Pterin-4-alpha-carbinolamine dehydratase (PCBD1), Bos taurus

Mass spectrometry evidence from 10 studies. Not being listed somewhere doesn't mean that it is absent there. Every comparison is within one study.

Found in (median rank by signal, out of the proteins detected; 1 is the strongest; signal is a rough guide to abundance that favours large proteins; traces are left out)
liver; rank 41 of 720 (1 study)
submandibular gland; rank 710 of 3100 (1 study)
anterior pituitary; rank 960 of 3800 (1 study)
arcuate nucleus; rank 1000 of 4300 (1 study)
kidney; rank 1400 of 5200 (1 study)
testis; rank 1400 of 4400 (1 study)
blastocyst; rank 1300 of 2300 (1 study)
embryo; rank 1100 of 1700 (1 study)

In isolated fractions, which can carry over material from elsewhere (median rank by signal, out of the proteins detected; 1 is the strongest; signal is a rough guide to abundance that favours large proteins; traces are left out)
lens cortex, soluble fraction; rank 170 of 710 (1 study)
rod outer segments, membranes; rank 780 of 2900 (1 study)

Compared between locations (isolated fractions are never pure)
outer cortex region 2 vs inner cortex, in insoluble fraction of lens cortex fiber cells from bovine lenses: 2.9x lower (n=4)